Title: BCL2 associated transcription factor 1 (BCLAF1) in Sus scrofa

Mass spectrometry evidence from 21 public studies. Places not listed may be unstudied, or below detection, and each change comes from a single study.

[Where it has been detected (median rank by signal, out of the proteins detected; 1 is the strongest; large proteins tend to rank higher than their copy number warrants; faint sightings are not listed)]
- endometrium | no. 320 of 5100 (1 study)
- anterior pituitary cells | no. 1200 of 6400 (1 study)
- granulosa cells | no. 940 of 3700 (2 studies, 440 to 1500)
- airway leukocytes | no. 800 of 2400 (1 study)
- peripheral blood mononuclear cells | no. 960 of 2800 (1 study)
- pancreatic ductal organoids | no. 1700 of 8300 (1 study)
- ileum | no. 1100 of 3300 (1 study)
- duodenum | no. 1200 of 3500 (1 study)
- right atrium | no. 1500 of 5200 (1 study)
- liver | no. 1500 of 5600 (1 study)
- jejunum | no. 1200 of 3500 (1 study)
- lung | no. 1500 of 4600 (1 study)
- pancreas | no. 1800 of 6500 (2 studies, 1500 to 2100)
- right ventricle | no. 1700 of 5000 (1 study)
- left atrium | no. 1700 of 5200 (1 study)
- left ventricle | no. 1700 of 5000 (1 study)
- IPEC-J2 cells (Sus scrofa with Salmonella enterica) | no. 1100 of 2100 (1 study)
- IPEC-J2 cells | no. 1200 of 2000 (1 study)
- lung | no. 1800 of 4200 (2 studies, 1000 to 2500)
- lung lower lobe | no. 1700 of 3200 (1 study)
- stomach pylorus | no. 1700 of 3000 (1 study)
- distal colon | no. 2000 of 3200 (1 study)
- lung upper lobe | no. 1900 of 2900 (1 study)
- pituitary gland | no. 2800 of 6400 (1 study)
- longissimus dorsi muscle | no. 2600 of 5100 (1 study)
- cerebral cortex | no. 2400 of 4600 (1 study)
- kidney | no. 2200 of 3300 (1 study)
- heart left ventricle | no. 2300 of 3500 (1 study)
- caudate nucleus | no. 3300 of 5100 (1 study)

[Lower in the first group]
- 6 months vs 0 months old, large-body Lijiang pigs [longissimus dorsi muscle of large-body Lijiang pigs]: 2.7-fold (n=3)
- 6 months vs 0 months old, small-body Lijiang pigs [longissimus dorsi muscle of small-body Lijiang pigs]: 2.5-fold (n=3)